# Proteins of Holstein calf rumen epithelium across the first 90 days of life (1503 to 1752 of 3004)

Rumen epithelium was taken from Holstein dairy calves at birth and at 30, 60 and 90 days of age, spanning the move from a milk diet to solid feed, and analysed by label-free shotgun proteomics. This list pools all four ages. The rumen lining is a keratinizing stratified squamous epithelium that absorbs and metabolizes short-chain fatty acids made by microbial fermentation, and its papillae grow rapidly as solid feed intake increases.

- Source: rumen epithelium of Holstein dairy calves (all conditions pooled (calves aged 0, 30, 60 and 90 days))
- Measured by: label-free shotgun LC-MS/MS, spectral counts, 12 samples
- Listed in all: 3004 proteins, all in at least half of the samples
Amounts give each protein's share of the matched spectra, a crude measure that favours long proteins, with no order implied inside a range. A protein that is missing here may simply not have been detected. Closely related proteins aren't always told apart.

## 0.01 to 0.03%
- A0ABI0P376 Cytochrome c oxidase copper chaperone COX17
- AAMDC Mth938 domain-containing protein [Q32PA8]
- ABCC3 Multidrug resistance-associated protein 1 [F1N3Y6]
- ABRACL Costars family protein ABRACL [Q3ZBN0]
- ACTL6A Actin-like protein 6A [A0AAA9S251]
- ADD1 Alpha-adducin [A0A3Q1N7L7]
- ADPRS ADP-ribosylhydrolase ARH3 [Q3SYV9]
- ADSS2 Adenylosuccinate synthetase isozyme 2 [A7MBG0]
- AGL Glycogen debranching enzyme [A0AAA9SJD1]
- AIFM2 Ferroptosis suppressor protein 1 [A5PJM4]
- ALDH16A1 Aldehyde dehydrogenase family 16 member A1 [A6QR56]
- AMBP Protein AMBP [P00978]
- ANP32B Acidic leucine-rich nuclear phosphoprotein 32 family member B [Q3SZC6]
- ANPEP Aminopeptidase N [P79098]
- ARFGAP2 ADP-ribosylation factor GTPase-activating protein 2 [A1L520]
- ARL1 ADP-ribosylation factor-like protein 1 [Q2YDM1]
- ARL6IP5 PRA1 family protein 3 [Q5E9M1]
- ARPC5 Actin-related protein 2/3 complex subunit 5 [Q3SYX9]
- ASNS Asparagine synthetase [glutamine-hydrolyzing] [Q1LZA3]
- ATP5F1D ATP synthase F(1) complex subunit delta, mitochondrial [P05630]
- ATP5IF1 ATPase inhibitor, mitochondrial [P01096]
- ATP6V0A1 V-type proton ATPase 116 kDa subunit a 1 [Q29466]
- ATP6V0D1 V-type proton ATPase subunit d 1 [P61420]
- ATP6V1G1 V-type proton ATPase subunit G 1 [P79251]
- ATXN2L Ataxin 2 like [A0A3Q1MR95]
- B2M Beta-2-microglobulin [P01888]
- BAG6 Large proline-rich protein BAG6 [A0AAA9S5L9]
- BASP1 Brain acid soluble protein 1 [P80724]
- BDH2 Dehydrogenase/reductase SDR family member 6 [Q3T046]
- BLVRA Biliverdin reductase A [A0AAA9T1Q1]
- BRK1 Protein BRICK1 [A8YXX8]
- BTF3L4 Transcription factor BTF3 homolog 4 [Q2KIY7]
- CA2 Carbonic anhydrase 2 [P00921]
- CD9 CD9 antigen [P30932]
- CDA Cytidine deaminase [A0AAA9TAP6]
- CENPV Centromere protein V [G3N1U1]
- CHMP1B Charged multivesicular body protein 1b [Q5E994]
- CKAP5 Cytoskeleton-associated protein 5 [A0AAA9T894]
- CLTA Clathrin light chain A [P04973]
- CLYBL Citramalyl-CoA lyase, mitochondrial [A6QL68]
- CNBP CCHC-type zinc finger nucleic acid binding protein [Q3T0Q6]
- COL4A1 Collagen alpha-1(IV) chain [Q7SIB2]
- COL6A5 Collagen alpha-5(VI) chain [A0A3Q1LXW3]
- CPPED1 Serine/threonine-protein phosphatase CPPED1 [Q58DC0]
- CPT1A Carnitine O-palmitoyltransferase 1, muscle isoform [A0A3Q1M507]
- CSNK2B Casein kinase II subunit beta [P67868]
- CTSA Lysosomal protective protein [Q3MI05]
- CUL3 Cullin-3 [A0AAA9T669]
- DCPS m7GpppX diphosphatase [Q8MJJ7]
- DCXR L-xylulose reductase [Q1JP75]
- DDX46 Probable ATP-dependent RNA helicase DDX46 [A0A3Q1MR43]
- DEK Protein DEK [A0AAA9TCH1]
- DGKA Diacylglycerol kinase alpha [A0JN54]
- DHRS11 Dehydrogenase/reductase SDR family member 11 [Q3ZBV9]
- DKC1 H/ACA ribonucleoprotein complex subunit DKC1 [A7YWH5]
- DNAJC11 DnaJ homolog subfamily C member 11 [Q2NL21]
- DNAJC3 DnaJ homolog subfamily C member 3 [Q27968]
- DNASE1L3 Deoxyribonuclease [F1MGQ1]
- DNASE2 Deoxyribonuclease-2-alpha [P56541]
- DRG1 Developmentally-regulated GTP-binding protein 1 [Q3MHP5]
- DSG2 Desmoglein 2 [A0AAA9RYG1]
- DUSP14 Dual specificity protein phosphatase 14 [Q17QM8]
- DYNC1LI2 Dynein light intermediate chain [A0AAA9TTF2]
- DYNLRB1 Dynein light chain roadblock-type 1 [Q3T140]
- ECPAS Proteasome adapter and scaffold protein ECM29 [A0A3Q1MHX1]
- EEFSEC Selenocysteine-specific elongation factor [A0AAA9TPD5]
- EIF1AX Eukaryotic translation initiation factor 4C [Q32LC3]
- ENSA Alpha-endosulfine [P68210]
- ENTPD5 Ectonucleoside triphosphate diphosphohydrolase 5 [E1BPW0]
- EPCAM Epithelial cell adhesion molecule [Q3T0L5]
- EPS15L1 Epidermal growth factor receptor substrate 15-like 1 [A0A3Q1MMI6]
- EPS8L1 EPS8 like 1 [A0ABI0P7P4]
- ERP29 Endoplasmic reticulum resident protein 29 [P81623]
- ESRP1 Epithelial splicing regulatory protein 1 [F1MVN3]
- FAH Fumarylacetoacetase [A5PKH3]
- FDFT1 Squalene synthase [Q32KR6]
- FETUB Fetuin-B [Q58D62]
- FHL2 Four and a half LIM domains protein 2 [Q2KI95]
- FKBP8 peptidylprolyl isomerase [A0A3Q1LK42]
- FKBP9 Peptidyl-prolyl cis-trans isomerase FKBP9 [Q2KJC8]
- FLOT1 Flotillin-1 [Q08DN8]
- FLOT2 Flotillin-2 [A6QLR4]
- FXR1 RNA-binding protein FXR1 [Q2TBT7]
- GAMT Guanidinoacetate N-methyltransferase [Q2TBQ3]
- GCLM Glutamate--cysteine ligase regulatory subunit [Q2T9Y6]
- GFM1 Elongation factor G, mitochondrial [A0AAA9TGR1]
- GFUS GDP-L-fucose synthase [A0A3Q1M2A1]
- GJB2 Gap junction beta-2 protein [A2VE67]
- GLIPR2 Golgi-associated plant pathogenesis-related protein 1 [A0AAA9S0R6]
- GMDS GDP-mannose 4,6 dehydratase [A0AAA9TUZ6]
- GMPS GMP synthase [glutamine-hydrolyzing] [A0A3Q1LUN6]
- GNA11 Guanine nucleotide-binding protein subunit alpha-11 [P38409]
- GNS N-acetylglucosamine-6-sulfatase [Q1LZH9]
- GORASP2 Golgi reassembly stacking protein 2 [A0A3Q1MS08]
- GPT Alanine aminotransferase 1 [A4IFH5]
- GRN Progranulin [E1BHY6]
- H2AZ1 Histone H2A.Z [P0C0S4]
- HCFC1 Host cell factor 1 [E1BGF3]
- HEXB Beta-hexosaminidase [H7BWW2]
- HNRNPH2 Heterogeneous nuclear ribonucleoprotein H2 [Q3SZF3]
- HOOK1 Hook microtubule tethering protein 1 [E1BAT1]
- HP Haptoglobin [Q2TBU0]
- HSPB6 Heat shock protein beta-6 [Q148F8]
- HSPBP1 Hsp70-binding protein 1 [Q2KJ77]
- IFI30 Gamma-interferon-inducible lysosomal thiol reductase [A6QPN6]
- IMPA2 Inositol-1-monophosphatase [E1BPR2]
- ITGA3 Integrin alpha-3 [F1MMS9]
- KCTD12 Potassium channel tetramerization domain containing 12 [G3N3D4]
- KGD4 Alpha-ketoglutarate dehydrogenase component 4 [P82908]
- LAMA2 Laminin subunit alpha-2 [F1MMT2]
- LAMA4 Laminin subunit alpha-4 [A0A3Q1N9E9]
- LAMTOR3 Ragulator complex protein LAMTOR3 [Q17QQ1]
- LARP1 La ribonucleoprotein 1, translational regulator [A0AAA9SJ67]
- LCN2 Lipocalin 2 [E1B6Z6]
- LEMD2 LEM domain nuclear envelope protein 2 [A0AAA9S085]
- LGALS4 Galectin-4 [Q3T0D6]
- LGALS7B Galectin [A0AAA9SYC9]
- LGALS9 Galectin-9 [Q3MHZ8]
- LMAN1 Lectin, mannose binding 1 [F1ME46]
- LSM4 U6 snRNA-associated Sm-like protein LSm4 [Q3ZBK6]
- LUC7L2 Luc7-like protein [A0AAA9TXR2]
- LYPD3 Ly6/PLAUR domain-containing protein 3 [F1MHK5]
- LYPLA1 Acyl-protein thioesterase 1 [Q3MHR0]
- M6PR Cation-dependent mannose-6-phosphate receptor [P11456]
- MAP2K2 Dual specificity mitogen-activated protein kinase kinase 2 [Q17QH2]
- MAP2K3 mitogen-activated protein kinase kinase [A4IFH7]
- MAP7 Microtubule associated protein 7 [A0AAF6DLK6]
- MAPK14 Mitogen-activated protein kinase 14 [A0ABZ3NNI7]
- MBNL1 Muscleblind like splicing regulator 1 [A0A3Q1MEJ9]
- METAP2 Methionine aminopeptidase 2 [Q3ZC89]
- MFAP5 Microfibrillar-associated protein 5 [Q28022]
- MGST1 Microsomal glutathione S-transferase 1 [Q64L89]
- MGST3 Glutathione S-transferase 3, mitochondrial [Q3T100]
- MOB1B MOB kinase activator 1B [A0AAA9SNY2]
- MPI Mannose-6-phosphate isomerase [Q3SZI0]
- MRC2 C-type mannose receptor 2 [A0A3Q1M5H7]
- MRPS34 Small ribosomal subunit protein mS34 [P82929]
- MTARC2 Mitochondrial amidoxime reducing component 2 [Q1LZH1]
- MTCH1 Mitochondrial carrier homolog 1 [A7YY65]
- MTDH Metadherin [A0A3Q1MQI0]
- MTX2 Metaxin-2 [F6RBN9]
- NAA50 N-alpha-acetyltransferase 50 [Q0IIJ0]
- NACA Nascent polypeptide-associated complex subunit alpha [Q5E9A1]
- NAP1L1 Nucleosome assembly protein 1-like 1 [A6H767]
- NAPRT Nicotinate phosphoribosyltransferase [A5PK51]
- NCBP1 Nuclear cap binding protein subunit 1 [A0AAA9RYB6]
- NDUFA12 NADH dehydrogenase [ubiquinone] 1 alpha subcomplex subunit 12 [O97725]
- NDUFA2 NADH dehydrogenase [ubiquinone] 1 alpha subcomplex subunit 2 [Q02370]
- NDUFAB1 Acyl carrier protein, mitochondrial [P52505]
- NDUFB11 NADH dehydrogenase [ubiquinone] 1 beta subcomplex subunit 11, mitochondrial [Q8HXG5]
- NDUFB5 NADH dehydrogenase [ubiquinone] 1 beta subcomplex subunit 5, mitochondrial [Q02380]
- NDUFS4 NADH dehydrogenase [ubiquinone] iron-sulfur protein 4, mitochondrial [Q02375]
- NDUFS7 NADH dehydrogenase [ubiquinone] iron-sulfur protein 7, mitochondrial [P42026]
- NDUFS8 NADH dehydrogenase [ubiquinone] iron-sulfur protein 8, mitochondrial [P42028]
- NLRX1 NLR family member X1 [A7MB19]
- NOLC1 Nucleolar and coiled-body phosphoprotein 1 [A0A3Q1MIW9]
- NQO1 NAD(P)H dehydrogenase [quinone] 1 [A0AAA9TJ11]
- NUDT5 Nudix hydrolase 5 [A0AAA9TPZ1]
- OARD1 ADP-ribose glycohydrolase OARD1 [Q1LZ74]
- OAT Ornithine aminotransferase, mitochondrial [Q3ZCF5]
- Ociad1 OCIA domain-containing protein 1 [Q5E948]
- OCIAD2 OCIA domain-containing protein 2 [Q3SYY7]
- p97bcnt2 Bucentaur-2 [A0JBZ9]
- PAFAH1B2P68402 Platelet-activating factor acetylhydrolase IB subunit alpha2 [P68401]
- PDS5B PDS5 cohesin associated factor B [F1N7G8]
- PEA15 Astrocytic phosphoprotein PEA-15 [Q0VCY8]
- PEPD Xaa-Pro dipeptidase [A0AAA9U062]
- PEX19 Peroxisomal biogenesis factor 19 [Q3SZD1]
- PFDN6 Prefoldin subunit 6 [Q17Q89]
- PGP Glycerol-3-phosphate phosphatase [Q2T9S4]
- PICALM Phosphatidylinositol binding clathrin assembly protein [F1N605]
- PIN1 Peptidyl-prolyl cis-trans isomerase NIMA-interacting 1 [Q5BIN5]
- PLXNB2 Plexin-B2 [G3X755]
- PMPCB Mitochondrial-processing peptidase subunit beta [Q3SZ71]
- POLR2B DNA-directed RNA polymerase II subunit RPB2 [A5PJW8]
- POLR2H DNA-directed RNA polymerases I, II, and III subunit RPABC3 [F2Z4H3]
- PRDX4 Peroxiredoxin-4 [Q9BGI2]
- PRXL2A Peroxiredoxin-like 2A [Q3ZBK2]
- PSMB6 Proteasome subunit beta type-6 [Q3MHN0]
- PSMG3 Proteasome assembly chaperone 3 [Q2NKS3]
- PTGES2 Prostaglandin E synthase 2 [Q66LN0]
- PTGES3L Alanyl-tRNA editing protein Aarsd1 [F1MZR1]
- RAB18 Ras-related protein Rab-18 [Q0IIG8]
- RAB8A Ras-related protein Rab-8A [A4FV54]
- RALB small monomeric GTPase [F6PWS3]
- RANGAP1 Ran GTPase-activating protein 1 [A0A3Q1NF03]
- RBP2 RBP2 protein [A7MBG1]
- RDX Radixin [Q32LP2]
- REEP5 Receptor expression-enhancing protein 5 [Q29RM3]
- RNASE4 Ribonuclease 4 [P15467]
- RPA1 Replication protein A subunit [Q0VCV0]
- RPL35 Large ribosomal subunit protein uL29 [Q3MHM7]
- RPL35A Large ribosomal subunit protein eL33 [Q56JY1]
- RPL37A Large ribosomal subunit protein eL43 [Q3MIC0]
- RPRD1B Regulation of nuclear pre-mRNA domain-containing protein [A0A3Q1MWX6]
- RPS28 Small ribosomal subunit protein eS28 [Q56JX6]
- RPS29 Small ribosomal subunit protein uS14 [P62276]
- SARS2 Serine--tRNA ligase, mitochondrial [Q9N0F3]
- SCO1 Protein SCO1 homolog, mitochondrial [A1A4J8]
- SEC23IP SEC23-interacting protein [A0AAA9TNE8]
- SELENOH Selenoprotein H [A0AAA9TXF1]
- SEPHS1 Selenide, water dikinase 1 [Q0VC82]
- SERPINA3-4 Serpin A3-4 [A2I7N0]
- SF3B5 Splicing factor 3B subunit 5 [Q56K13]
- SFXN1 Sideroflexin-1 [Q5E9M8]
- SLC25A5 ADP/ATP translocase 2 [Q8SQH5]
- SLC44A1 Choline transporter-like protein [A0AAA9T4C9]
- SMARCA5 SWI/SNF related, matrix associated, actin dependent regulator of chromatin, subfamily a, member 5 [A0A3Q1M384]
- SMU1 WD40 repeat-containing protein SMU1 [Q2TBS9]
- SNRNP70 U1 small nuclear ribonucleoprotein 70 kDa [Q1RMR2]
- SNRPD1 Small nuclear ribonucleoprotein Sm D1 [Q3ZC10]
- SNX12 Sorting nexin 12 [A0AAA9TKA1]
- SNX6 Sorting nexin 6 [A0AAA9TVM3]
- SPCS2 Signal peptidase complex subunit 2 [E1BEI2]
- SPRR3 Small proline-rich protein 3 [Q3ZBS5]
- SPTLC2 serine C-palmitoyltransferase [A5PKM3]
- SRP54 Signal recognition particle subunit SRP54 [Q2T9U1]
- SRP9 Signal recognition particle 9 kDa protein [A0ABI0NJT4]
- SSBP1 Single-stranded DNA-binding protein, mitochondrial [Q32PB0]
- SSR1 Translocon-associated protein subunit alpha [A6QLP7]
- STAT6 Signal transducer and activator of transcription [F1MGJ4]
- STMN1 Stathmin [Q3T0C7]
- STOML2 Stomatin-like protein 2, mitochondrial [Q32LL2]
- SUGT1 Protein SGT1 homolog [Q2KIK0]
- SYTL1 Synaptotagmin-like protein 1 [E1BBK9]
- TARDBP TAR DNA-binding protein 43 [G3MX91]
- TARS2 Probable threonine--tRNA ligase, cytoplasmic [F1MX06]
- TCEB2 Elongin-B [Q3SZ32]
- TFG Trafficking from ER to golgi regulator [A0A3Q1LKM6]
- TIMM50 Mitochondrial import inner membrane translocase subunit TIM50 [Q3SZB3]
- TINAGL1 Tubulointerstitial nephritis antigen like 1 [E1B9H1]
- TKFC Triokinase/FMN cyclase [Q58DK4]
- TM9SF4 Transmembrane 9 superfamily member 4 [A5D7E2]
- TMED5 Transmembrane emp24 domain-containing protein 5 [Q2KJ84]
- TMEM33 Transmembrane protein 33 [A0ABI0P2V6]
- TMX1 Thioredoxin-related transmembrane protein 1 [Q0Z7W6]
- TOLLIP Toll-interacting protein [Q2LGB5]
- TSG101 Tumor susceptibility 101 [A0AAA9SNC1]
- TXN2 Thioredoxin, mitochondrial [Q95108]
- TXNDC17 Thioredoxin domain-containing protein 17 [A0AAA9T355]
- UBAP2L Ubiquitin associated protein 2 like [A0AAA9TFY7]
- UBTF Nucleolar transcription factor 1 [F1MCZ7]
- UCHL5 Ubiquitin carboxyl-terminal hydrolase isozyme L5 [Q9XSJ0]
- UQCR10 Cytochrome b-c1 complex subunit 9 [P00130]
- VAMP3 Vesicle-associated membrane protein 3 [Q2KJD2]
- VPS36 Vacuolar protein-sorting-associated protein 36 [A5PK00]
- VTA1 Vacuolar protein sorting-associated protein VTA1 homolog [Q32L63]
- VTN Vitronectin [Q3ZBS7]
- YES1 Tyrosine-protein kinase [F6S1J8]
- ZC3HAV1 Zinc finger CCCH-type containing, antiviral 1 [E1BCF8]